Title: Marchf7 – E3 ubiquitin-protein ligase MARCHF7 in Mus musculus

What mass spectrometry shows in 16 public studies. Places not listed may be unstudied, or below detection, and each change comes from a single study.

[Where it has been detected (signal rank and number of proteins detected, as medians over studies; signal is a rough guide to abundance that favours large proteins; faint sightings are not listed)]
mast cells | no. 2500 of 6600 (1 study)
oocytes | no. 2300 of 3700 (1 study)
soleus muscle | no. 2900 of 4800 (1 study)
spleen | no. 5200 of 8600 (2 studies, 5000 to 5400)

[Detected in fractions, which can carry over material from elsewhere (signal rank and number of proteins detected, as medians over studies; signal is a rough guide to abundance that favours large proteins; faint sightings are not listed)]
B16-F1R2 cells, extracellular vesicles | no. 240 of 1500 (1 study)

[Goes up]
CD3/CD28 stimulation for 48 h vs not stimulated, Foxk1 knockout [CD8+ T cells from wild-type mice]: 2.4x (n=4)
450 mOsm/l medium vs 350 mOsm/l control, both at 37 °C [quiescent primary lung fibroblasts from mice, grown to confluence in culture]: 1.4x (n=2)
postnatal day 5 vs day 2 [oocytes isolated from mouse ovaries]: 2.4x (n=6)
postnatal day 10 vs day 5 [oocytes isolated from mouse ovaries]: 1.8x (n=6)

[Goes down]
NMDA-induced chemical LTD vs untreated [primary cortical neurons cultured from E16.5 C57BL/6 mouse embryos]: 1.3x (n=4)
200 nM halofuginone (5 h) vs untreated, in eIF2α S/S cells [mouse embryonic fibroblasts with wild-type eIF2α (S/S)]: 2.2x (n=2)
200 nM halofuginone (5 h) vs untreated, in eIF2α A/A cells [mouse embryonic fibroblasts with non-phosphorylatable eIF2α (S51A, A/A)]: 2.5x (n=2)
Elp3 knockout vs control, both with 50 nM rapamycin [mouse EPP2 pancreatic cancer cells with doxycycline-induced Cas9]: 1.5x (n=5)
8F mini-oocytes (day 21) vs in vivo fully grown oocytes [oocyte-like cells (mini-oocytes) induced in culture from mouse embryonic stem cells vs fully grown oocytes collected from ovaries of mice]: 1.9x (n=3)

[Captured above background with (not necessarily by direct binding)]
APEX2-CDK3 proximity labeling vs control AAV [biotin-phenol proximity-labeled streptavidin pull-downs from AAV-infected primary mouse cortical neurons]: quantified only in APEX2-CDK3 (n=3)
FLAG-Eif4a2 PTC pull-down vs empty FLAG vector [anti-FLAG pull-downs from Eif4a2-knockout mouse embryonic stem cells]: 11x (n=3)
Homer1 intrabody-TurboID vs control TurboID [biotinylated proteins captured from hippocampal CA1 pyramidal neurons of mice]: quantified only in Homer1-TurboID (n=4)

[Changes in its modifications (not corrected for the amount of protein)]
S545 phosphorylation (Q9WV66): 450 mOsm/l medium vs 350 mOsm/l control, both at 37 °C [quiescent primary lung fibroblasts from mice, grown to confluence in culture]: 1.3x higher (n=2)